B3GNT3 – Hexosyltransferase, Sus scrofa

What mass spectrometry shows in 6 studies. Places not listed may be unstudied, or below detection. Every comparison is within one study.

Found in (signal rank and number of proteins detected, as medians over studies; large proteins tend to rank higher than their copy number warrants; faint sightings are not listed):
stomach fundus; #530 of 2400 (1 study)
distal colon; #660 of 3200 (1 study)
proximal colon; #1300 of 3500 (1 study)
stomach pylorus; #2000 of 3000 (1 study)
pancreatic ductal organoids; #3400 of 8300 (1 study)

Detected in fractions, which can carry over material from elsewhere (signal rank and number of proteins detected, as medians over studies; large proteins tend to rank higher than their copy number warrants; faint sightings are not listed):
seminal plasma, extracellular vesicles; #89 of 1500 (4 studies, 50 to 250)

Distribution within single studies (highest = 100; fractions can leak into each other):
distal colon 100, proximal colon 66, jejunum 21

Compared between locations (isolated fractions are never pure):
jejunum vs proximal colon — gastrointestinal mucus of adult pig — 2.8-fold lower (n=3)